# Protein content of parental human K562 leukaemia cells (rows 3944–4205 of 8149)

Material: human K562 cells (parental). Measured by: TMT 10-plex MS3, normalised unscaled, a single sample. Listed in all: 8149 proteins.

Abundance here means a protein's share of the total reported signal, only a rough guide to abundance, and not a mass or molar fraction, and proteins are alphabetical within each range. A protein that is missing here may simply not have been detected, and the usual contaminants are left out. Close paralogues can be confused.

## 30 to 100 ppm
- AAMP [Q13685]
- ABCA3 [Q99758]
- AC011462.1 [GENCDS_ENST00000540732.3]
- ACBD6 [Q9BR61]
- ACSF3 [Q4G176]
- ACSS1 [Q9NUB1]
- ACTR1B [P42025]
- ADAM17 [P78536]
- AFF4 [Q9UHB7]
- AGAP1 [Q9UPQ3]
- AGPAT3 [Q9NRZ7]
- AKT1 [P31749]
- AMFR [Q9UKV5]
- APOBEC3G [Q9HC16]
- ARFIP2 [P53365]
- ARID3B [Q8IVW6]
- ATP6AP1 [Q15904]
- BAG4 [O95429]
- BBX [Q8WY36]
- C12orf43 [GENCDS_ENST00000537817.5]
- C12orf57 [Q99622]
- C17orf75 [Q9HAS0]
- C1orf198 [Q9H425]
- C1orf52 [Q8N6N3]
- C6orf106 [GENCDS_ENST00000374023.7]
- C8orf33 [Q9H7E9]
- CAAP1 [Q9H8G2]
- CASC3 [O15234]
- CBR4 [Q8N4T8]
- CBX2 [Q14781]
- CCDC137 [Q6PK04]
- CCDC51 [Q96ER9]
- CCDC59 [Q9P031]
- CCDC88C [Q9P219]
- CCNK [O75909]
- CCP110 [O43303]
- CD81 [P60033]
- CENPJ [GENCDS_ENST00000381884.8]
- CENPK [Q9BS16]
- CETN2 [P41208]
- CHD6 [Q8TD26]
- CHTF18 [Q8WVB6]
- CIB1 [Q99828]
- CLASRP [Q8N2M8]
- CMPK2 [Q5EBM0]
- CMSS1 [Q9BQ75]
- CNOT11 [Q9UKZ1]
- CNOT8 [Q9UFF9]
- COA1 [Q9GZY4]
- COMMD9 [Q9P000]
- COPS7B [Q9H9Q2]
- COPS8 [Q99627]
- COX15 [Q7KZN9]
- COX7A2 [P14406]
- CRACR2A [Q9BSW2]
- CRAT [P43155]
- CREB1 [P16220]
- CROCC [Q5TZA2]
- CTBP1 [Q13363]
- CWC25 [Q9NXE8]
- DDRGK1 [Q96HY6]
- DDT [P30046]
- DDX59 [Q5T1V6]
- DHRS3 [O75911]
- DHX40 [Q8IX18]
- DNAJB12 [Q9NXW2]
- DNAJC5 [Q9H3Z4]
- DNMT3B [Q9UBC3]
- DOCK9 [Q9BZ29]
- DR1 [Q01658]
- DUS2 [Q9NX74]
- EBF1 [Q9UH73]
- ELF1 [P32519]
- ELMO2 [Q96JJ3]
- EMSY [Q7Z589]
- EXOC3L2 [Q2M3D2]
- FAM118A [Q9NWS6]
- FAM160B1 [GENCDS_ENST00000369248.8]
- FBXL18 [Q96ME1]
- FBXO6 [Q9NRD1]
- FCHO2 [Q0JRZ9]
- FER [P16591]
- FHL2 [Q14192]
- FNBP1 [Q96RU3]
- GAB1 [Q13480]
- GBP4 [Q96PP9]
- GEMIN2 [O14893]
- GENCDS_ENST00000358935.2 membrane associated ring-CH-type finger 5
- GLA [P06280]
- GMFB [P60983]
- GMIP [Q9P107]
- GNPDA2 [Q8TDQ7]
- GON4L [Q3T8J9]
- GPATCH11 [Q8N954]
- GPN1 [Q9HCN4]
- GPT2 [Q8TD30]
- GTSE1 [Q9NYZ3]
- HEBP1 [Q9NRV9]
- HEXIM1 [O94992]
- HINT2 [Q9BX68]
- HIRIP3 [Q9BW71]
- HSD17B8 [Q92506]
- HSPG2 [P98160]
- IBA57 [Q5T440]
- IKZF1 [Q13422]
- IMPAD1 [GENCDS_ENST00000262644.8]
- INO80 [Q9ULG1]
- INPP1 [P49441]
- IPO13 [O94829]
- IRF3 [Q14653]
- JAGN1 [Q8N5M9]
- KAT2A [Q92830]
- KDM1B [Q8NB78]
- KIF13A [Q9H1H9]
- KLHL7 [Q8IXQ5]
- LMBRD2 [Q68DH5]
- LPCAT2 [Q7L5N7]
- LRCH3 [Q96II8]
- LZTR1 [Q8N653]
- MAN1A2 [O60476]
- MANBA [O00462]
- MAP2K4 [P45985]
- MARF1 [Q9Y4F3]
- MCUR1 [Q96AQ8]
- MECR [Q9BV79]
- METTL7A [GENCDS_ENST00000547104.1]
- MICALL1 [Q8N3F8]
- MID1IP1 [Q9NPA3]
- MIS18BP1 [Q6P0N0]
- MLLT11 [Q13015]
- MON1B [Q7L1V2]
- MORF4L2 [Q15014]
- MPHOSPH8 [Q99549]
- MRPL10 [Q7Z7H8]
- MRPL28 [Q13084]
- MRPL53 [Q96EL3]
- MRPS36 [GENCDS_ENST00000256441.4]
- MRS2 [Q9HD23]
- MSTO1 [Q9BUK6]
- MTM1 [Q13496]
- MTMR6 [Q9Y217]
- MTMR9 [Q96QG7]
- MVB12A [Q96EY5]
- NADSYN1 [Q6IA69]
- NAGK [Q9UJ70]
- NCKIPSD [Q9NZQ3]
- NCOA3 [Q9Y6Q9]
- NDUFC2 [O95298]
- NECTIN2 [Q92692]
- NEMP1 [O14524]
- NISCH [Q9Y2I1]
- NIT1 [Q86X76]
- NKAP [Q8N5F7]
- NMRAL1 [Q9HBL8]
- NRDE2 [Q9H7Z3]
- NUDT1 [P36639]
- NUPL2 [GENCDS_ENST00000258742.9]
- OSBPL2 [Q9H1P3]
- PARL [Q9H300]
- PARP2 [Q9UGN5]
- PBXIP1 [Q96AQ6]
- PCBD1 [P61457]
- PDCD2 [Q16342]
- PDK1 [Q15118]
- PGPEP1 [Q9NXJ5]
- PHF10 [Q8WUB8]
- PHKA1 [P46020]
- PIP5K1A [Q99755]
- PISD [Q9UG56]
- PLEKHA2 [Q9HB19]
- PLPBP [O94903]
- POFUT2 [Q9Y2G5]
- POLE2 [P56282]
- POP4 [O95707]
- PPFIBP1 [Q86W92]
- PPM1A [P35813]
- PPM1H [Q9ULR3]
- PPP1CB [P62140]
- PRCC [Q92733]
- PRMT6 [Q96LA8]
- PRR12 [Q9ULL5]
- PSMG3 [Q9BT73]
- PTCD2 [Q8WV60]
- PTGFRN [Q9P2B2]
- PTP4A2 [Q12974]
- PTRHD1 [Q6GMV3]
- PUS3 [Q9BZE2]
- PYCARD [Q9ULZ3]
- RAB4A [P20338]
- RALGAPA1 [Q6GYQ0]
- REPIN1 [Q9BWE0]
- RILP [Q96NA2]
- RNF123 [Q5XPI4]
- RPS6KC1 [Q96S38]
- RRAGA [Q7L523]
- RSRC1 [Q96IZ7]
- RWDD1 [Q9H446]
- SF3B5 [Q9BWJ5]
- SIRT5 [Q9NXA8]
- SLC25A15 [Q9Y619]
- SLC30A9 [Q6PML9]
- SLC35B2 [Q8TB61]
- SLC38A2 [Q96QD8]
- SLC4A2 [P04920]
- SLC9A3R2 [GENCDS_ENST00000424542.6]
- SMTN [P53814]
- SMYD3 [Q9H7B4]
- SNRNP27 [Q8WVK2]
- SNX17 [Q15036]
- SNX30 [Q5VWJ9]
- SNX4 [O95219]
- SON [P18583]
- SPG21 [Q9NZD8]
- TACO1 [Q9BSH4]
- TANGO6 [Q9C0B7]
- TBPL1 [P62380]
- TDP1 [Q9NUW8]
- TEFM [Q96QE5]
- TEX2 [Q8IWB9]
- TEX264 [Q9Y6I9]
- TLE4 [Q04727]
- TLN2 [Q9Y4G6]
- TMEM259 [Q4ZIN3]
- TMEM63B [Q5T3F8]
- TNFRSF8 [P28908]
- TOMM5 [Q8N4H5]
- TPP1 [O14773]
- TRA2A [Q13595]
- TRAPPC9 [Q96Q05]
- TRIM5 [Q9C035]
- TRMT10A [Q8TBZ6]
- TRUB1 [Q8WWH5]
- TSC2 [P49815]
- TSEN15 [Q8WW01]
- TTC5 [Q8N0Z6]
- TYK2 [P29597]
- TYW1 [Q9NV66]
- UBAP1 [Q9NZ09]
- USP1 [O94782]
- USP20 [Q9Y2K6]
- USP42 [Q9H9J4]
- UTP23 [Q9BRU9]
- WASHC2A [Q641Q2]
- WASHC3 [Q9Y3C0]
- WASL [O00401]
- WBP2 [Q969T9]
- WBP4 [O75554]
- WDCP [Q9H6R7]
- WDR45 [Q9Y484]
- WDSUB1 [Q8N9V3]
- XIAP [P98170]
- XPNPEP3 [Q9NQH7]
- YRDC [Q86U90]
- ZGPAT [Q8N5A5]
- ZHX1 [Q9UKY1]
- ZKSCAN8 [Q15776]
- ZNF131 [P52739]
- ZNF207 [O43670]
- ZNF280C [Q8ND82]
- ZNF292 [O60281]
- ZNFX1 [Q9P2E3]
- ZYG11B [Q9C0D3]